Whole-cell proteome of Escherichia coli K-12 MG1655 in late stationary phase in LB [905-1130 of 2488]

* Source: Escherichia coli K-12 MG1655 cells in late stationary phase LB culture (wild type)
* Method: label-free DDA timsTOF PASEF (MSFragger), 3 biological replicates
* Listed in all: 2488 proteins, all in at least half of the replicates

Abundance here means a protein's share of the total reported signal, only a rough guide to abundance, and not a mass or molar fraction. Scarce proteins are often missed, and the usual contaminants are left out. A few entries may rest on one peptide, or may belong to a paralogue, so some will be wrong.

* AsmA family protein YicH (yicH) [P31433] [140 ppm]
* D-ribose pyranase (rbsD) [A8A6L1] [140 ppm]
* PEP-dependent dihydroxyacetone kinase, phosphoryl donor subunit DhaM (dhaM) [P37349] [140 ppm]
* Ribosomal small subunit pseudouridine synthase A (rsuA) [P0AA43] [140 ppm]
* Uncharacterized protein YdcY (ydcY) [P64455] [140 ppm]
* L-fucose isomerase (fucI) [A1AEY9] [140 ppm]
* tRNA threonylcarbamoyladenosine biosynthesis protein TsaE (tsaE) [P0AF67] [140 ppm]
* Phospho-2-dehydro-3-deoxyheptonate aldolase, Trp-sensitive (aroH) [P00887] [140 ppm]
* Outer-membrane lipoprotein carrier protein (lolA) [A7ZJW0] [140 ppm]
* GTPase Obg (obg) [B1XHF9] [140 ppm]
* Iron-sulfur cluster assembly protein SufB (sufB) [P77522] [140 ppm]
* Uncharacterized oxidoreductase YciK (yciK) [P31808] [140 ppm]
* Purine nucleoside phosphoramidase (hinT) [P0ACE7] [140 ppm]
* Shikimate dehydrogenase (NADP(+)) (aroE) [A8A586] [140 ppm]
* L-serine dehydratase 2 (sdaB) [P30744] [140 ppm]
* UDP-N-acetylmuramate--L-alanyl-gamma-D-glutamyl-meso-2,6-diaminoheptandioate ligase (mpl) [P37773] [140 ppm]
* Glutamine transport ATP-binding protein GlnQ (glnQ) [P10346] [130 ppm]
* UPF0482 protein YnfB (ynfB) [A1ABC8] [130 ppm]
* Pantothenate synthetase (panC) [A7ZHM3] [130 ppm]
* Betaine aldehyde dehydrogenase (betB) [B1XET7] [130 ppm]
* Fe(3+) dicitrate transport protein FecA (fecA) [P13036] [130 ppm]
* 2,7-anhydro-N-acetylneuraminate hydratase (nanY) [P39353] [130 ppm]
* Dual-action ribosomal maturation protein DarP (darP) [A1AJD9] [130 ppm]
* Beta-barrel assembly-enhancing protease (bepA) [P66948] [130 ppm]
* Porphobilinogen deaminase (hemC) [B1XAH2] [130 ppm]
* Beta-1,6-galactofuranosyltransferase WbbI (wbbI) [P37749] [130 ppm]
* NAD(P)H-flavin reductase (fre) [P0AEN1] [130 ppm]
* USG-1 protein (usg) [P08390] [130 ppm]
* Ribosomal large subunit pseudouridine synthase D (rluD) [P33643] [130 ppm]
* Lipid A biosynthesis lauroyltransferase (lpxL) [P0ACV0] [130 ppm]
* Uncharacterized protein YffS (yffS) [P76550] [130 ppm]
* D-alanine--D-alanine ligase B (ddlB) [P07862] [130 ppm]
* Thioesterase 1/protease 1/lysophospholipase L1 (tesA) [P0ADA1] [130 ppm]
* L-cystine transporter TcyP (tcyP) [P77529] [130 ppm]
* Lipoprotein NlpE (nlpE) [P40710] [130 ppm]
* Cys-tRNA(Pro)/Cys-tRNA(Cys) deacylase YbaK (ybaK) [P0AAR3] [130 ppm]
* Ubiquinone biosynthesis accessory factor UbiK (ubiK) [Q46868] [130 ppm]
* Esterase YpfH (ypfH) [P76561] [130 ppm]
* Uncharacterized oxidoreductase YgjR (ygjR) [P42599] [130 ppm]
* PTS system mannose-specific EIID component (manZ) [P69805] [130 ppm]
* Peptidyl-lysine N-acetyltransferase PatZ (patZ) [P76594] [130 ppm]
* Uncharacterized protein YdhS (ydhS) [P77148] [130 ppm]
* Small ribosomal subunit biogenesis GTPase RsgA (rsgA) [B1IT42] [130 ppm]
* Flagellar L-ring protein (flgH) [A7ZKI4] [130 ppm]
* Uncharacterized GST-like protein YibF (yibF) [P0ACA1] [130 ppm]
* Histidine biosynthesis bifunctional protein HisB (hisB) [Q9S5G5] [130 ppm]
* Cysteine desulfurase (sufS) [A1ABL8] [130 ppm]
* Cyclic di-GMP phosphodiesterase PdeL (pdeL) [P21514] [130 ppm]
* Pyridoxal phosphate homeostasis protein (yggS) [P67080] [130 ppm]
* UPF0149 protein YgfB (ygfB) [A7ZR19] [130 ppm]
* Beta sliding clamp (dnaN) [P0A988] [130 ppm]
* Bacterial microcompartment shell protein EutL (eutL) [P76541] [120 ppm]
* Dihydrofolate synthase/folylpolyglutamate synthase (folC) [P08192] [120 ppm]
* Alpha-2-macroglobulin (yfhM) [P76578] [120 ppm]
* RNA polymerase sigma factor FliA (fliA) [P0AEM6] [120 ppm]
* Uncharacterized electron transport protein YkgF (ykgF) [P77536] [120 ppm]
* Altronate oxidoreductase (uxaB) [A7ZLX7] [120 ppm]
* Putative glutamate--cysteine ligase 2 (ybdK) [B1IYM7] [120 ppm]
* tRNA dimethylallyltransferase (miaA) [A7ZV40] [120 ppm]
* Uncharacterized protein YkgG (ykgG) [P77433] [120 ppm]
* PF03932 family protein CutC (cutC) [A7ZN00] [120 ppm]
* DNA topoisomerase 4 subunit A (parC) [P0AFI2] [120 ppm]
* GTP pyrophosphokinase (relA) [P0AG20] [120 ppm]
* Flavodoxin YqcA (yqcA) [P65367] [120 ppm]
* Isoaspartyl dipeptidase (iadA) [P39377] [120 ppm]
* Stringent starvation protein B (sspB) [P0AFZ3] [120 ppm]
* Isocitrate dehydrogenase kinase/phosphatase (aceK) [A1AII6] [120 ppm]
* DNA mismatch repair protein MutS (mutS) [A8A3L2] [120 ppm]
* Phosphoenolpyruvate-dependent phosphotransferase system (ptsP) [P37177] [120 ppm]
* Uncharacterized ABC transporter ATP-binding protein YadG (yadG) [P36879] [120 ppm]
* Bifunctional purine biosynthesis protein PurH (purH) [B1IUP1] [120 ppm]
* Respiratory nitrate reductase 2 alpha chain (narZ) [P19319] [120 ppm]
* Multidrug resistance protein MdtF (mdtF) [P37637] [120 ppm]
* Protein AsmA (asmA) [P28249] [120 ppm]
* Hypoxanthine phosphoribosyltransferase (hpt) [P0A9M2] [120 ppm]
* Ribosomal large subunit pseudouridine synthase B (rluB) [P37765] [120 ppm]
* Protein YchN (ychN) [P0AB52] [120 ppm]
* Thioredoxin 2 (trxC) [P0AGG4] [120 ppm]
* UDP-N-acetylmuramoylalanine--D-glutamate ligase (murD) [P14900] [120 ppm]
* CinA-like protein (EcHS_A2392) [A8A2B6] [120 ppm]
* Co-chaperone protein HscB (hscB) [A1AE64] [120 ppm]
* Alpha-D-glucose 1-phosphate phosphatase YihX (yihX) [P0A8Y3] [110 ppm]
* UDP-N-acetylmuramate--L-alanine ligase (murC) [B1IR87] [110 ppm]
* Uridine kinase (udk) [P0A8F4] [110 ppm]
* Bifunctional chorismate mutase/prephenate dehydratase (pheA) [P0A9J8] [110 ppm]
* 1,6-anhydro-N-acetylmuramyl-L-alanine amidase AmpD (ampD) [P13016] [110 ppm]
* Xanthine-guanine phosphoribosyltransferase (gpt) [A7ZHZ7] [110 ppm]
* Protein-L-isoaspartate O-methyltransferase (pcm) [A7ZQI7] [110 ppm]
* Uncharacterized protein YccJ (yccJ) [P0AB14] [110 ppm]
* Bifunctional protein FolD (folD) [A1A8J4] [110 ppm]
* 7-cyano-7-deazaguanine synthase (queC) [B1XFN2] [110 ppm]
* Aerotaxis receptor (aer) [P50466] [110 ppm]
* Large ribosomal subunit protein bL34 (rpmH) [A7ZTQ9] [110 ppm]
* Bifunctional NAD(P)H-hydrate repair enzyme Nnr (nnr) [P31806] [110 ppm]
* Cytochrome bo(3) ubiquinol oxidase subunit 1 (cyoB) [P0ABI8] [110 ppm]
* Cell division protein DamX (damX) [P11557] [110 ppm]
* Holliday junction branch migration complex subunit RuvB (ruvB) [A1AC21] [110 ppm]
* Iron-sulfur cluster assembly protein SufD (sufD) [P77689] [110 ppm]
* Protein FdhE (fdhE) [B1XB59] [110 ppm]
* UPF0227 protein YcfP (ycfP) [A7ZKL2] [110 ppm]
* Uncharacterized oxidoreductase YohF (yohF) [P33368] [110 ppm]
* Protein YceI (yceI) [B7NAT2] [110 ppm]
* Glutamate synthase [NADPH] large chain (gltB) [P09831] [110 ppm]
* 5'/3'-nucleotidase SurE (surE) [A1AET8] [110 ppm]
* Tryptophan biosynthesis protein TrpCF (trpC) [P00909] [110 ppm]
* Periplasmic pH-dependent serine endoprotease DegQ (degQ) [P39099] [110 ppm]
* Glucans biosynthesis protein D (mdoD) [B1XDD6] [110 ppm]
* Phosphoribosylformylglycinamidine synthase (purL) [P15254] [110 ppm]
* Type I restriction enzyme EcoKI endonuclease subunit (hsdR) [P08956] [110 ppm]
* Protein phosphatase CheZ (cheZ) [C6EBU6] [110 ppm]
* Uncharacterized protein YjdJ (yjdJ) [P39274] [110 ppm]
* Acetylornithine deacetylase (argE) [B1IVC1] [110 ppm]
* Lipoprotein-releasing system ATP-binding protein LolD (lolD) [P75957] [110 ppm]
* Dihydroneopterin triphosphate 2'-epimerase (folX) [P0AC19] [110 ppm]
* Glycine betaine/proline betaine-binding periplasmic protein (proX) [P0AFM2] [110 ppm]
* Large ribosomal subunit protein bL20 (rplT) [A1ABQ0] [110 ppm]
* 5-keto-4-deoxy-D-glucarate aldolase (garL) [A8A4T9] [100 ppm]
* Uncharacterized oxidoreductase YdgJ (ydgJ) [P77376] [100 ppm]
* UPF0194 membrane protein YbhG (ybhG) [B1X7C5] [100 ppm]
* Flagellar hook-associated protein 3 (flgL) [P29744] [100 ppm]
* 23S rRNA (guanosine-2'-O-)-methyltransferase RlmB (rlmB) [P63177] [100 ppm]
* Nicotinamidase (pncA) [P21369] [100 ppm]
* Dihydroorotate dehydrogenase (quinone) (pyrD) [A1A9L5] [100 ppm]
* D-aminoacyl-tRNA deacylase (dtd) [A1AI64] [100 ppm]
* Farnesyl diphosphate synthase (ispA) [P22939] [100 ppm]
* UPF0301 protein YqgE (yqgE) [A1AFD4] [100 ppm]
* 23S rRNA (uracil(747)-C(5))-methyltransferase RlmC (rlmC) [B1X800] [100 ppm]
* Intermembrane phospholipid transport system binding protein MlaB (mlaB) [P64602] [100 ppm]
* Sulfate adenylyltransferase subunit 2 (cysD) [A7ZQJ6] [100 ppm]
* Galactose-1-phosphate uridylyltransferase (galT) [P09148] [100 ppm]
* S-formylglutathione hydrolase YeiG (yeiG) [A7ZNX7] [100 ppm]
* Curved DNA-binding protein (cbpA) [B1LJ04] [100 ppm]
* Uncharacterized Nudix hydrolase YfcD (yfcD) [P65556] [100 ppm]
* D-serine/D-alanine/glycine transporter (cycA) [A0A0H2VDI7] [100 ppm]
* Carboxy-S-adenosyl-L-methionine synthase (cmoA) [A1AC31] [100 ppm]
* Protein YrdA (yrdA) [P0A9W9] [100 ppm]
* UDP-N-acetylglucosamine--N-acetylmuramyl-(pentapeptide) pyrophosphoryl-undecaprenol N-acetylglucosamine transferase (murG) [A7ZHI1] [100 ppm]
* Macrodomain Ori protein (maoP) [P0ADN2] [100 ppm]
* Lipid A biosynthesis myristoyltransferase (lpxM) [P24205] [100 ppm]
* Siroheme synthase (cysG) [A8A5H5] [100 ppm]
* dTDP-4-dehydrorhamnose 3,5-epimerase (rfbC) [P37745] [100 ppm]
* Lipoprotein NlpI (nlpI) [A1AG68] [100 ppm]
* Probable acyltransferase FabY (fabY) [P0ADQ2] [100 ppm]
* Antitoxin RelB (relB) [P0C079] [100 ppm]
* UDP-N-acetylenolpyruvoylglucosamine reductase (murB) [P08373] [100 ppm]
* Stationary phase-inducible protein CsiE (csiE) [P54901] [100 ppm]
* Putative NAD(P)-binding protein YraR (yraR) [P45469] [100 ppm]
* HTH-type transcriptional regulator GntR (gntR) [P0ACP5] [100 ppm]
* Uncharacterized protein YjjU (yjjU) [P39407] [100 ppm]
* Chromosomal replication initiator protein DnaA (dnaA) [A7ZTQ8] [99 ppm]
* ADP compounds hydrolase NudE (nudE) [P45799] [99 ppm]
* UvrABC system protein B (uvrB) [A1A921] [99 ppm]
* Ribosomal RNA large subunit methyltransferase J (rlmJ) [P37634] [99 ppm]
* N-acetylmannosamine kinase (nanK) [B1XHJ5] [98 ppm]
* Peptidyl-prolyl cis-trans isomerase A (ppiA) [P0AFL3] [98 ppm]
* Putative selenoprotein YdfZ (ydfZ) [P64463] [98 ppm]
* Phosphodiesterase YfcE (yfcE) [P67095] [98 ppm]
* Inner membrane protein YbbJ (ybbJ) [P0AAS3] [98 ppm]
* Sugar phosphatase YidA (yidA) [P0A8Y5] [98 ppm]
* Hydrogenase-1 large chain (hyaB) [P0ACD8] [98 ppm]
* Hexitol phosphatase A (hxpA) [P77625] [98 ppm]
* Nicotinate-nucleotide pyrophosphorylase [carboxylating] (nadC) [P30011] [97 ppm]
* Exopolyphosphatase (ppx) [P0AFL6] [97 ppm]
* Uncharacterized protein YgeY (ygeY) [P65807] [97 ppm]
* tRNA sulfurtransferase (thiI) [A1A892] [96 ppm]
* Flagellar M-ring protein (fliF) [P25798] [96 ppm]
* Spermidine/putrescine import ATP-binding protein PotA (potA) [P69874] [96 ppm]
* UPF0702 transmembrane protein YcaP (ycaP) [P75839] [96 ppm]
* Magnesium-transporting ATPase, P-type 1 (mgtA) [P0ABB8] [95 ppm]
* L-arabinose isomerase (araA) [A1A7A9] [95 ppm]
* Beta-hexosaminidase (nagZ) [B1XA17] [94 ppm]
* Prophage bactoprenol glucosyl transferase homolog (yfdH) [P77293] [94 ppm]
* Ethanolamine ammonia-lyase large subunit (eutB) [P0AEJ6] [94 ppm]
* Aerobic respiration control sensor protein ArcB (arcB) [P0AEC3] [94 ppm]
* Beta-glucuronidase (uidA) [P05804] [94 ppm]
* Ribosomal RNA small subunit methyltransferase E (rsmE) [P0AGL7] [94 ppm]
* Flagellar hook-associated protein 1 (flgK) [P33235] [93 ppm]
* DNA-binding transcriptional regulator NtrC (glnG) [P0AFB8] [93 ppm]
* Low-affinity inorganic phosphate transporter PitA (pitA) [P0AFJ7] [93 ppm]
* DNA replication terminus site-binding protein (tus) [A7ZM70] [93 ppm]
* Riboflavin synthase (ribC) [P0AFU8] [93 ppm]
* Ribosomal RNA large subunit methyltransferase M (rlmM) [A7ZQQ1] [93 ppm]
* Uncharacterized protein YfcL (yfcL) [P64540] [93 ppm]
* Flagellar motor switch protein FliG (fliG) [P0ABZ1] [93 ppm]
* Protein YciI (yciI) [P0AB55] [92 ppm]
* Putative membrane protein IgaA homolog (yrfF) [P45800] [92 ppm]
* Phosphoglycolate phosphatase (gph) [P32662] [92 ppm]
* Probable protease SohB (sohB) [P0AG14] [92 ppm]
* Bifunctional aspartokinase/homoserine dehydrogenase 2 (metL) [P00562] [91 ppm]
* Replicative DNA helicase DnaB (dnaB) [P0ACB0] [91 ppm]
* Intermembrane phospholipid transport system lipoprotein MlaA (mlaA) [P76506] [91 ppm]
* NAD-capped RNA hydrolase NudC (nudC) [A7ZUL1] [91 ppm]
* UDP-N-acetyl-D-mannosamine dehydrogenase (wecC) [P27829] [91 ppm]
* High-affinity zinc uptake system protein ZnuA (znuA) [P39172] [91 ppm]
* NADPH-dependent 7-cyano-7-deazaguanine reductase (queF) [A1AEY1] [91 ppm]
* Ribosomal large subunit pseudouridine synthase C (rluC) [P0AA39] [91 ppm]
* 3-dehydroquinate synthase (aroB) [A1AGR6] [90 ppm]
* Ribosomal RNA small subunit methyltransferase A (rsmA) [A1A7A0] [90 ppm]
* Polyamine aminopropyltransferase (speE) [A1A7G7] [90 ppm]
* 2-dehydro-3-deoxygluconokinase (kdgK) [E0J5J4] [90 ppm]
* Regulator of sigma D (rsd) [A1AIG6] [90 ppm]
* Trp operon repressor (trpR) [A7ZVT5] [90 ppm]
* Probable ATP-binding protein YheS (yheS) [P63389] [89 ppm]
* Glycogen phosphorylase (glgP) [P0AC86] [89 ppm]
* Hydroxymethylpyrimidine/phosphomethylpyrimidine kinase (thiD) [P76422] [89 ppm]
* Trk system potassium uptake protein TrkA (trkA) [P0AGI8] [89 ppm]
* Chromosome partition protein MukE (mukE) [P22524] [89 ppm]
* PTS system glucitol/sorbitol-specific EIIB component (srlE) [P56580] [89 ppm]
* Selenocysteine-specific elongation factor (selB) [P14081] [88 ppm]
* Ribosomal RNA large subunit methyltransferase E (rlmE) [A1AG82] [88 ppm]
* Glutathione/L-cysteine transport system ATP-binding/permease protein CydC (cydC) [P23886] [88 ppm]
* DNA primase (dnaG) [P0ABS5] [88 ppm]
* Uncharacterized Nudix hydrolase NudL (nudL) [B1J0S5] [88 ppm]
* N-acetylneuraminate anomerase NanQ (nanQ) [P45424] [88 ppm]
* Cell division protein ZapD (zapD) [A7ZW53] [87 ppm]
* 3-dehydroquinate dehydratase (aroD) [A7ZMF8] [87 ppm]
* Ribonuclease G (rng) [P0A9J0] [87 ppm]
* Intermembrane transport protein PqiB (pqiB) [P43671] [87 ppm]
* Iron-sulfur cluster carrier protein (mrp) [P0AF08] [87 ppm]
* Protease HtpX (htpX) [A1ABZ5] [87 ppm]
* Peptide chain release factor 1 (prfA) [A1AAD8] [86 ppm]
* 4-hydroxy-3-methylbut-2-enyl diphosphate reductase (ispH) [A7ZHB8] [86 ppm]
* ECF RNA polymerase sigma-E factor (rpoE) [P0AGB6] [86 ppm]
* Exodeoxyribonuclease I (sbcB) [P04995] [85 ppm]
* Sec-independent protein translocase protein TatA (tatA) [P69428] [85 ppm]
* Periplasmic protein CpxP (cpxP) [P0AE85] [85 ppm]